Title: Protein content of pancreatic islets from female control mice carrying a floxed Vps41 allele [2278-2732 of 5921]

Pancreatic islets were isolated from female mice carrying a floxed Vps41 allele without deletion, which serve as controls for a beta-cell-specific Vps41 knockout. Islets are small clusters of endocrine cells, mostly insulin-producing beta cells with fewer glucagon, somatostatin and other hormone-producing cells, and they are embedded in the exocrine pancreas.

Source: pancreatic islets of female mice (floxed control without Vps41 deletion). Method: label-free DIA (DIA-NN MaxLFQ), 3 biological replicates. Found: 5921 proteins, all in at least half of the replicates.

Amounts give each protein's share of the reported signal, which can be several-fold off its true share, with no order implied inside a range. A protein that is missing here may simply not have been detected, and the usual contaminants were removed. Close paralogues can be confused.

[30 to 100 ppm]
- RIKEN cDNA 5730455P16 gene (5730455P16Rik)
- RIKEN cDNA 9330182L06 gene (9330182L06Rik)
- Alpha-2-macroglobulin-P (A2m)
- Acetoacetyl-CoA synthetase (Aacs)
- ATP-binding cassette sub-family B member 6 (Abcb6)
- BRISC complex subunit Abraxas 2 (Abraxas2)
- Acyl-coenzyme A thioesterase 11 (Acot11)
- Long-chain-fatty-acid--CoA ligase 1 (Acsl1)
- Acetyl-coenzyme A synthetase, cytoplasmic (Acss2)
- Actin-like protein 6B (Actl6b/Actl6a)
- Actin-related protein 10 (Actr10)
- ADP-ribosylhydrolase ARH1 (Adprh)
- AFG1-like ATPase (Afg1l)
- Arf-GAP domain and FG repeat-containing protein 1 (Agfg1)
- Protein argonaute-3 (Ago3/Ago2/Ago1)
- A-kinase anchor protein 13 (Akap13)
- A-kinase anchor protein 9 (Akap9)
- Aldo-keto reductase family 1, member B10 (aldose reductase) (Akr1b10)
- Aldo-keto reductase family 1 member B7 (Akr1b7)
- 1,5-anhydro-D-fructose reductase (Akr1e2)
- Aldehyde dehydrogenase X, mitochondrial (Aldh1b1)
- Dolichyl-phosphate beta-glucosyltransferase (Alg5)
- Dolichyl pyrophosphate Glc1Man9GlcNAc2 alpha-1,3-glucosyltransferase (Alg8)
- N-acetylglucosamine-6-phosphate deacetylase (Amdhd2)
- Angiogenin (Ang)
- Ankyrin-3 (Ank3)
- AP-3 complex subunit sigma-2 (Ap3s2)
- Methylthioribulose-1-phosphate dehydratase (Apip)
- ADP-ribosylation factor 3 (Arf3/Arf1)
- Brefeldin A-inhibited guanine nucleotide-exchange protein 2 (Arfgef2)
- Rho guanine nucleotide exchange factor 16 (Arhgef16)
- E3 ubiquitin-protein ligase ARIH1 (Arih1)
- Armadillo repeat-containing protein 1 (Armc1)
- Actin-related protein 2/3 complex subunit 1B (Arpc1b)
- Activating signal cointegrator 1 complex subunit 2 (Ascc2)
- Autophagy protein 5 (Atg5)
- Late secretory pathway protein AVL9 homolog (Avl9)
- Beta-1,4-galactosyltransferase 1 (B4galt1)
- BAG family molecular chaperone regulator 2 (Bag2)
- 2-oxoisovalerate dehydrogenase subunit beta, mitochondrial (Bckdhb)
- Bisphosphoglycerate mutase (Bpgm)
- Bromodomain-containing protein 1 (Brd1)
- Protein BRICK1 (Brk1)
- C1GALT1-specific chaperone 1 (C1galt1c1)
- Carbonic anhydrase 15 (Ca15)
- Calcium/calmodulin-dependent protein kinase type II subunit delta (Camk2d)
- Macrophage-capping protein (Capg)
- Extracellular calcium-sensing receptor (Casr)
- Calpastatin (Cast)
- Caveolae-associated protein 2 (Cavin2)
- Coiled-coil and C2 domain-containing protein 1B (Cc2d1b)
- Coiled-coil domain-containing protein 127 (Ccdc127)
- Mitochondrial potassium channel (Ccdc51)
- Coiled-coil domain-containing protein 93 (Ccdc93)
- T-complex protein 1 subunit zeta-2 (Cct6b)
- OX-2 membrane glycoprotein (Cd200)
- Hematopoietic progenitor cell antigen CD34 (Cd34)
- CD81 antigen (Cd81)
- CD9 antigen (Cd9)
- Cell division cycle protein 23 homolog (Cdc23)
- Cyclin-dependent kinase 9 (Cdk9)
- Ceramide transfer protein (Cert1)
- MICOS complex subunit Mic25 (Chchd6)
- Chromodomain-helicase-DNA-binding protein 4 (Chd4)
- Chitinase domain-containing protein 1 (Chid1)
- Charged multivesicular body protein 1B1 (Chmp1b1/Chmp1b2)
- Chromatin target of PRMT1 protein (Chtop)
- CDGSH iron-sulfur domain-containing protein 3, mitochondrial (Cisd3)
- Mitochondrial disaggregase (Clpb)
- ATP-dependent clpX-like chaperone, mitochondrial (Clpx)
- Citramalyl-CoA lyase, mitochondrial (Clybl)
- Cap-specific mRNA (nucleoside-2'-O-)-methyltransferase 1 (Cmtr1)
- CCR4-NOT transcription complex subunit 1 (Cnot1)
- Cordon-bleu protein-like 1 (Cobll1)
- Conserved oligomeric Golgi complex subunit 4 (Cog4)
- Conserved oligomeric Golgi complex subunit 6 (Cog6)
- Conserved oligomeric Golgi complex subunit 8 (Cog8)
- COMM domain-containing protein 10 (Commd10)
- COMM domain-containing protein 3 (Commd3)
- Cytochrome c oxidase assembly protein COX20, mitochondrial (Cox20)
- Copine-1 (Cpne1)
- Cleavage and polyadenylation specificity factor subunit 2 (Cpsf2)
- Complement component receptor 1-like protein (Cr1l)
- Cyclic AMP-responsive element-binding protein 1 (Creb1)
- Protein disulfide isomerase Creld1 (Creld1)
- Crk-like protein (Crkl)
- CTP synthase 1 (Ctps1)
- Cullin-1 (Cul1)
- NADH-cytochrome b5 reductase 1 (Cyb5r1)
- Cysteine-rich and transmembrane domain-containing protein 1 (Cystm1)
- Dystroglycan 1 (Dag1)
- DDB1- and CUL4-associated factor 8 (Dcaf8)
- Dynactin subunit 5 (Dctn5)
- DEAD (Asp-Glu-Ala-Asp) box polypeptide 23 (Ddx23)
- DEP domain-containing mTOR-interacting protein (Deptor)
- Derlin-2 (Derl2)
- Desumoylating isopeptidase 1 (Desi1)
- Dehydrogenase/reductase SDR family member 1 (Dhrs1)
- Type I iodothyronine deiodinase (Dio1)
- H/ACA ribonucleoprotein complex subunit DKC1 (Dkc1)
- DmX-like protein 2 (Dmxl2)
- DnaJ homolog subfamily B member 2 (Dnajb2)
- DnaJ homolog subfamily C member 5 (Dnajc5)
- DnaJ homolog subfamily C member 7 (Dnajc7)
- DnaJ homolog subfamily C member 9 (Dnajc9)
- Dedicator of cytokinesis protein 7 (Dock7)
- Dipeptidyl peptidase 9 (Dpp9)
- Developmentally-regulated GTP-binding protein 1 (Drg1)
- Dystonin (Dst)
- Dual specificity protein phosphatase 23 (Dusp23)
- Delta(3,5)-Delta(2,4)-dienoyl-CoA isomerase, mitochondrial (Ech1)
- Eukaryotic translation initiation factor 2A (Eif2a)
- Translation initiation factor eIF2B subunit beta (Eif2b2)
- Translation initiation factor eIF2B subunit delta (Eif2b4)
- Eukaryotic translation initiation factor 4 gamma 3 (Eif4g3)
- Eukaryotic translation initiation factor 5B (Eif5b)
- ER membrane protein complex subunit 4 (Emc4)
- Endoplasmic reticulum membrane protein complex subunit 7 (Emc7)
- ER membrane protein complex subunit 8 (Emc8)
- Protein enabled homolog (Enah)
- Bis(5'-adenosyl)-triphosphatase enpp4 (Enpp4)
- Ectonucleoside triphosphate diphosphohydrolase 1 (Entpd1)
- Epithelial cell adhesion molecule (Epcam)
- Epoxide hydrolase 1 (Ephx1)
- Epiplakin (Eppk1)
- Epidermal growth factor receptor substrate 15-like 1 (Eps15l1)
- Endoplasmic reticulum-Golgi intermediate compartment protein 3 (Ergic3)
- ERI1 exoribonuclease 3 (Eri3)
- Endoplasmic reticulum lectin 1 (Erlec1)
- Epithelial splicing regulatory protein 1 (Esrp1)
- Exocyst complex component 1 (Exoc1)
- Exocyst complex component 3 (Exoc3)
- Exocyst complex component 7 (Exoc7)
- Fatty acid-binding protein, brain (Fabp7)
- Fumarylacetoacetase (Fah)
- Oxaloacetate tautomerase FAHD1, mitochondrial (Fahd1)
- Protein FAM114A2 (Fam114a2)
- Protein FAM162A (Fam162a)
- Protein FAM91A1 (Fam91a1)
- Fructose-1,6-bisphosphatase 1 (Fbp1)
- FHF complex subunit HOOK interacting protein 2A (Fhip2a)
- Pre-mRNA 3'-end-processing factor FIP1 (Fip1l1)
- Protein flightless-1 homolog (Flii)
- Filamin-C (Flnc)
- Protein farnesyltransferase/geranylgeranyltransferase type-1 subunit alpha (Fnta)
- FUN14 domain-containing protein 2 (Fundc2)
- RNA-binding protein FXR2 (Fxr2)
- Cyclin-G-associated kinase (Gak)
- Galactocerebrosidase (Galc)
- Grancalcin (Gca)
- GRIP and coiled-coil domain-containing protein 2 (Gcc2)
- FAD-linked sulfhydryl oxidase ALR (Gfer)
- Elongation factor G, mitochondrial (Gfm1)
- ADP-ribosylation factor-binding protein GGA1 (Gga1)
- ADP-ribosylation factor-binding protein GGA2 (Gga2)
- Gamma-glutamylaminecyclotransferase (Ggact)
- Geranylgeranyl pyrophosphate synthase (Ggps1)
- ARF GTPase-activating protein GIT1 (Git1)
- Glycolipid transfer protein (Gltp)
- Cytokine-like nuclear factor N-PAC (Glyr1)
- Ganglioside GM2 activator (Gm2a)
- GMP reductase 2 (Gmpr2)
- Guanine nucleotide-binding protein subunit alpha-13 (Gna13)
- Glucosamine 6-phosphate N-acetyltransferase (Gnpnat1)
- Golgin subfamily A member 7 (Golga7)
- G protein-regulated inducer of neurite outgrowth 3 (Gprin3)
- GRAM domain-containing protein 2B (Gramd2b)
- G protein-coupled receptor kinase 3 (Grk3/Grk2)
- Glycogen synthase kinase-3 beta (Gsk3b)
- Transcription initiation factor IIB (Gtf2b)
- GTP-binding protein 1 (Gtpbp1)
- H-2 class II histocompatibility antigen, A-B alpha chain (H2-Aa)
- H-2 class I histocompatibility antigen, K-B alpha chain (H2-K1)
- Histone deacetylase 1 (Hdac1)
- Haloacid dehalogenase-like hydrolase domain-containing 5 (Hdhd5)
- Estradiol 17-beta-dehydrogenase 11 (Hsd17b11)
- E3 ubiquitin-protein ligase HUWE1 (Huwe1)
- IgE-binding protein (Iap)
- Islet cell autoantigen 1 (Ica1)
- Interferon-induced 35 kDa protein homolog (Ifi35)
- Intraflagellar transport protein 22 homolog (Ift22)
- Scaffold protein ILK (Ilk)
- Integrin-linked kinase-associated serine/threonine phosphatase 2C (Ilkap)
- Importin-4 (Ipo4)
- Interferon regulatory factor 2-binding protein 2 (Irf2bp2)
- Immunity-related GTPase family M protein 1 (Irgm1)
- IST1 homolog (Ist1)
- T-cell immunomodulatory protein (Itfg1)
- Integrin alpha-V (Itgav)
- Inter-alpha-trypsin inhibitor heavy chain H3 (Itih3)
- Integral membrane protein 2B (Itm2b)
- Lysine-specific histone demethylase 1A (Kdm1a)
- Uncharacterized protein KIAA2013 (Kiaa2013)
- Kinesin light chain 2 (Klc2)
- Kinesin light chain 3 (Klc3)
- Kallikrein-1 (Klk1)
- Importin subunit alpha-7 (Kpna6)
- Kinectin (Ktn1)
- L-2-hydroxyglutarate dehydrogenase, mitochondrial (L2hgdh)
- Delta(14)-sterol reductase LBR (Lbr)
- Lysocardiolipin acyltransferase 1 (Lclat1)
- Leucine carboxyl methyltransferase 1 (Lcmt1)
- L-lactate dehydrogenase B chain (Ldhb)
- Probable D-lactate dehydrogenase, mitochondrial (Ldhd)
- Galectin-related protein (Lgalsl)
- LIM domain and actin-binding protein 1 (Lima1)
- LIM and senescent cell antigen-like-containing domain protein 1 (Lims1)
- Leucine-rich repeat flightless-interacting protein 2 (Lrrfip2)
- Protein LSM14 homolog B (Lsm14b)
- Lanosterol synthase (Lss)
- Luc7-like protein 3 (Luc7l3)
- Latexin (Lxn)
- MAP kinase-activating death domain protein (Madd)
- Alpha-mannosidase 2 (Man2a1)
- Mitogen-activated protein kinase kinase kinase 15 (Map3k15)
- Microtubule-associated protein 4 (Map4)
- S-adenosylmethionine synthase isoform type-2 (Mat2a)
- Methyl-CpG-binding domain protein 2 (Mbd2)
- Malonyl-CoA-acyl carrier protein transacylase, mitochondrial (Mcat)
- NAD-dependent malic enzyme, mitochondrial (Me2)
- Protein MEMO1 (Memo1)
- Methionine aminopeptidase 1 (Metap1)
- eEF1A lysine and N-terminal methyltransferase (Mettl13)
- Alpha-1,6-mannosyl-glycoprotein 2-beta-N-acetylglucosaminyltransferase (Mgat2)
- Malonyl-CoA decarboxylase, mitochondrial (Mlycd)
- Mortality factor 4-like protein 2 (Morf4l2)
- Motile sperm domain-containing protein 2 (Mospd2)
- 55 kDa erythrocyte membrane protein (Mpp1)
- Large ribosomal subunit protein mL62 (Mrpl58)
- Metastasis-associated protein MTA2 (Mta2)
- Bifunctional methylenetetrahydrofolate dehydrogenase/cyclohydrolase, mitochondrial (Mthfd2)
- NADH-ubiquinone oxidoreductase chain 5 (Mtnd5)
- Serine/threonine-protein kinase mTOR (Mtor)
- Microsomal triglyceride transfer protein large subunit (Mttp)
- N-alpha-acetyltransferase 50 (Naa50)
- Alpha-N-acetylglucosaminidase (Naglu)
- RNA cytidine acetyltransferase (Nat10)
- Neuroblastoma-amplified sequence (Nbas)
- Nuclear cap-binding protein subunit 2 (Ncbp2)
- Nuclear receptor coactivator 5 (Ncoa5)
- Ribosome quality control complex subunit NEMF (Nemf)
- Nuclear transcription factor Y subunit gamma (Nfyc)
- Peptide-N(4)-(N-acetyl-beta-glucosaminyl)asparagine amidase (Ngly1)
- Na(+)/H(+) exchange regulatory cofactor NHE-RF2 (Nherf2)
- Omega-amidase NIT2 (Nit2)
- Homeobox protein Nkx-6.1 (Nkx6-1)
- Nucleoside diphosphate kinase 3 (Nme3)
- Neuronal pentraxin receptor (Nptxr)
- RNA cytosine C(5)-methyltransferase NSUN2 (Nsun2)
- NudC domain-containing protein 1 (Nudcd1)
- NudC domain-containing protein 2 (Nudcd2)
- Diphosphoinositol polyphosphate phosphohydrolase 3-alpha (Nudt10/Nudt11)
- Bis(5'-nucleosyl)-tetraphosphatase [asymmetrical] (Nudt2)
- Nuclear pore complex protein Nup160 (Nup160)
- Nucleoporin NUP35 (Nup35)
- Nuclear pore glycoprotein p62 (Nup62)
- Inositol polyphosphate 5-phosphatase OCRL (Ocrl)
- Oxysterol-binding protein-related protein 8 (Osbpl8)
- tRNA N6-adenosine threonylcarbamoyltransferase (Osgep)
- Deubiquitinase OTUD6B (Otud6b)
- 3-oxoacyl-[acyl-carrier-protein] synthase, mitochondrial (Oxsm)
- Proton-activated chloride channel (Pacc1)
- Protein kinase C and casein kinase substrate in neurons protein 2 (Pacsin2)
- Inactive serine protease PAMR1 (Pamr1)
- Poly(A)-specific ribonuclease PARN (Parn)
- Protein-L-isoaspartate O-methyltransferase domain-containing protein 1 (Pcmtd1)
- Proprotein convertase subtilisin/kexin type 9 (Pcsk9)
- Ethanolamine-phosphate cytidylyltransferase (Pcyt2)
- cGMP-inhibited 3',5'-cyclic phosphodiesterase 3B (Pde3b)
- [Pyruvate dehydrogenase (acetyl-transferring)] kinase isozyme 3, mitochondrial (Pdk3)
- Pancreas/duodenum homeobox protein 1 (Pdx1)
- Peflin (Pef1)
- Peroxisomal membrane protein PEX14 (Pex14)
- Phosphatidylinositol-binding clathrin assembly protein (Picalm)
- GPI-anchor transamidase component PIGS (Pigs)
- Plakophilin-4 (Pkp4)
- Lysosomal phospholipase A and acyltransferase (Pla2g15)
- Pleckstrin homology domain-containing family A member 6 (Plekha6)
- Pinin (Pnn)
- Polyribonucleotide nucleotidyltransferase 1, mitochondrial (Pnpt1)
- Protein O-glucosyltransferase 1 (Poglut1)
- DNA-directed RNA polymerases I, II, and III subunit RPABC1 (Polr2e)
- DNA-directed RNA polymerase II subunit GRINL1A (Polr2m)
- Phosphopantothenate--cysteine ligase (Ppcs)
- Peptidyl-prolyl cis-trans isomerase E (Ppie)
- Peptidyl-prolyl cis-trans isomerase H (Ppih)
- Peptidyl-prolyl cis-trans isomerase-like 1 (Ppil1)
- Protein phosphatase 1A (Ppm1a)
- Protoporphyrinogen oxidase (Ppox)
- Serine/threonine-protein phosphatase 2A 56 kDa regulatory subunit alpha isoform (Ppp2r5a)
- Serine/threonine-protein phosphatase 2A 56 kDa regulatory subunit (Ppp2r5d)
- Calcineurin subunit B type 1 (Ppp3r1)
- Serine/threonine-protein phosphatase 4 catalytic subunit (Ppp4c)
- Serine/threonine-protein phosphatase 6 catalytic subunit (Ppp6c)
- cAMP-dependent protein kinase type II-alpha regulatory subunit (Prkar2a)
- Protein arginine N-methyltransferase 5 (Prmt5)
- Prolyl-tRNA synthetase associated domain-containing protein 1 (Prorsd1)
- U4/U6 small nuclear ribonucleoprotein Prp4 (Prpf4)
- Pre-mRNA-processing factor 6 (Prpf6)
- Protease, serine 3 (Prss3)
- Exopolyphosphatase PRUNE1 (Prune1)
- Proteasome subunit beta type-10 (Psmb10)
- Proteasome subunit beta type-8 (Psmb8)
- Proteasome activator complex subunit 3 (Psme3)
- Tyrosine-protein phosphatase non-receptor type 1 (Ptpn1)
- Pituitary tumor-transforming gene 1 protein-interacting protein (Pttg1ip)
- Glycogen phosphorylase, brain form (Pygb)
- Small membrane A-kinase anchor protein (Q9CPS8)
- Ras-related protein Rab-22A (Rab22a)
- Ras-related protein Rab-9A (Rab9a)
- Geranylgeranyl transferase type-2 subunit alpha (Rabggta)
- mRNA export factor (Rae1)
- Probable arginine--tRNA ligase, mitochondrial (Rars2)
- RNA-binding protein 12 (Rbm12)
- Regulator of chromosome condensation (Rcc1)
- RalBP1-associated Eps domain-containing protein 1 (Reps1)
- Reticulophagy regulator 3 (Retreg3)
- Ribonuclease T2-A (Rnaset2a/Rnaset2b)
- mRNA cap guanine-N(7) methyltransferase (Rnmt)
- RNA-binding protein Ro60 (RO60)
- Rho-associated protein kinase 1 (Rock1)
- Protein rogdi homolog (Rogdi)
- Regulation of nuclear pre-mRNA domain-containing protein 1A (Rprd1a)
- Ribosomal protein S6 kinase alpha-1 (Rps6ka1/Rps6ka3)
- Ras-related GTP-binding protein B (Rragb/Rraga)
- Ras-related GTP-binding protein D (Rragd/Rragc)
- RUN domain-containing protein 3A (Rundc3a)
- Store-operated calcium entry-associated regulatory factor (Saraf)
- U4/U6.U5 tri-snRNP-associated protein 1 (Sart1)
- N-terminal kinase-like protein (Scyl1)
- Methanethiol oxidase (Selenbp1)
- Selenide, water dikinase 1 (Sephs1)
- O-phosphoseryl-tRNA(Sec) selenium transferase (Sepsecs)
- Leukocyte elastase inhibitor A (Serpinb1a)
- Plasma protease C1 inhibitor (Serping1)
- Neuroserpin (Serpini1)
- Actin-histidine N-methyltransferase (Setd3)
- Seizure 6-like protein (Sez6l)
- Splicing factor 3B subunit 6 (Sf3b6)
- Small G protein signaling modulator 3 (Sgsm3)
- Endophilin-B2 (Sh3glb2)
- Sedoheptulokinase (Shpk)
- Superkiller complex protein 2 (Skic2)
- Sickle tail protein (Skt)
- Electrogenic aspartate/glutamate antiporter SLC25A13, mitochondrial (Slc25a13)
- Mitochondrial adenyl nucleotide antiporter SLC25A24 (Slc25a24)
- Mitochondrial adenyl nucleotide antiporter SLC25A25 (Slc25a25)
- Acetyl-coenzyme A transporter 1 (Slc33a1)
- CMP-sialic acid transporter (Slc35a1)
- Solute carrier family 35 member B1 (Slc35b1)
- Cationic amino acid transporter 4 (Slc7a4)
- Mothers against decapentaplegic homolog 2 (Smad2)
- SWI/SNF-related matrix-associated actin-dependent regulator of chromatin subfamily A member 1 (Smarca1/Smarca5)
- SWI/SNF-related matrix-associated actin-dependent regulator of chromatin subfamily A member 5 (Smarca5)
- Sphingomyelin phosphodiesterase (Smpd1)
- Gamma-synuclein (Sncg)
- Vacuolar-sorting protein SNF8 (Snf8)
- Small nuclear ribonucleoprotein Sm D1 (Snrpd1)
- Beta-2-syntrophin (Sntb2)
- Sorting nexin-30 (Snx30)
- Sorting nexin-4 (Snx4)
- Sorting nexin-9 (Snx9)
- Spartin (Spart)
- Protein spire homolog 1 (Spire1)
- Spectrin beta chain (Sptbn2)
- Proto-oncogene tyrosine-protein kinase Src (Src)
- Beta-galactoside alpha-2,6-sialyltransferase 1 (St6gal1)
- Serine/threonine-protein kinase 26 (Stk26)
- Serine/threonine-protein kinase 32A (Stk32a)
- Steryl-sulfatase (Sts)
- Syntaxin-1A (Stx1a)
- Syntaxin-5 (Stx5)
- Syntaxin-8 (Stx8)
- SUN domain-containing protein 1 (Sun1)
- Transcription elongation factor SPT4-A (Supt4h1a/Supt4h1b)
- Transcription elongation factor SPT5 (Supt5h)
- Transcription elongation factor SPT6 (Supt6h)
- Surfeit locus protein 1 (Surf1)
- DNA repair protein SWI5 homolog (Swi5)
- Synapsin-1 (Syn1)
- Synapsin-2 (Syn2)
- Translational activator of cytochrome c oxidase 1 (Taco1)
- TBC1 domain family member 17 (Tbc1d17)
- TBC1 domain family member 23 (Tbc1d23)
- TBC1 domain family member 9B (Tbc1d9b)
- Tubulin-specific chaperone C (Tbcc)
- Tubulin-specific chaperone D (Tbcd)
- Transcobalamin-2 (Tcn2)
- Treacle protein (Tcof1)
- Threonine synthase-like 2 (Thnsl2)
- tRNA (guanine(6)-N(2))-methyltransferase THUMP3 (Thumpd3)
- Thy-1 membrane glycoprotein (Thy1)
- Mitochondrial import inner membrane translocase subunit Tim8 B (Timm8b)
- Tight junction protein 1 (Tjp1)
- Tight junction protein 2 (Tjp2)
- Triokinase/FMN cyclase (Tkfc)
- Transmembrane channel-like protein 5 (Tmc5)
- Transmembrane protein 14C (Tmem14c)
- Transmembrane protein 214 (Tmem214)
- Transmembrane protein 256 (Tmem256)
- Transmembrane protein 87A (Tmem87a)
- Transportin-3 (Tnpo3)
- Mitochondrial import receptor subunit TOM5 homolog (Tomm5)
- TP53-binding protein 1 (Tp53bp1)
- Trafficking protein particle complex subunit 2-like protein (Trappc2l)
- Trafficking protein particle complex subunit 4 (Trappc4)
- Trafficking protein particle complex subunit 6B (Trappc6b)
- E3 ubiquitin/ISG15 ligase TRIM25 (Trim25)
- Thyroid hormone receptor interactor 11 (Trip11)
- Tumor protein p53-inducible protein 11 (Trp53i11)
- Trypsin 10 (Try10)
- Elongation factor Ts, mitochondrial (Tsfm)
- Tubulin gamma-1 chain (Tubg1)
- Thioredoxin, mitochondrial (Txn2)
- Thioredoxin reductase 2, mitochondrial (Txnrd2)
- Ubiquitin-conjugating enzyme E2 A (Ube2a)
- Ubiquitin-conjugating enzyme E2 B (Ube2b)
- (E3-independent) E2 ubiquitin-conjugating enzyme UBE2O (Ube2o)
- Ubiquitin-protein ligase E3A (Ube3a)
- Ubiquitin-like domain-containing CTD phosphatase 1 (Ublcp1)
- UBX domain-containing protein 4 (Ubxn4)
- UBX domain-containing protein 7 (Ubxn7)
- Ufm1-specific protease 2 (Ufsp2)
- UDP-glucose glycoprotein glucosyltransferase 2 (Uggt2)
- Ubiquinol-cytochrome c reductase complex assembly factor 2 (Uqcc2)
- Ubiquitin carboxyl-terminal hydrolase 7 (Usp7)
- Protein VAC14 homolog (Vac14)
- Vesicle-associated membrane protein 4 (Vamp4)
- Vasodilator-stimulated phosphoprotein (Vasp)
- Vascular endothelial growth factor A, long form (Vegfa)
- Vacuolar protein sorting-associated protein 37C (Vps37c)
- Vacuolar protein sorting-associated protein 4B (Vps4b)
- Vacuolar protein sorting-associated protein 51 homolog (Vps51)
- Vacuolar protein sorting-associated protein 52 homolog (Vps52)
- WD repeat-containing protein 11 (Wdr11)
- WD repeat-containing protein 18 (Wdr18)
- WD repeat-containing protein 37 (Wdr37)
- WD repeat-containing protein 7 (Wdr7)
- WD repeat-containing protein 81 (Wdr81)
- WD repeat domain phosphoinositide-interacting protein 1 (Wipi1)
- Protein wntless homolog (Wls)
- Xaa-Pro aminopeptidase 1 (Xpnpep1)
- Exportin-5 (Xpo5)
- 5'-3' exoribonuclease 2 (Xrn2)
- Protein YIF1B (Yif1b)
- Protein YIPF5 (Yipf5)
- YTH domain-containing family protein 3 (Ythdf3)
- Protein archease (Zbtb8os)
- Zinc finger CCCH-type antiviral protein 1 (Zc3hav1)
- Palmitoyltransferase ZDHHC20 (Zdhhc20)
- Zinc finger RNA-binding protein (Zfr)
- DBIRD complex subunit ZNF326 (Znf326)
- Zinc finger protein 330 (Znf330)
- Zinc finger protein 638 (Znf638)
- Zinc finger Ran-binding domain-containing protein 2 (Zranb2)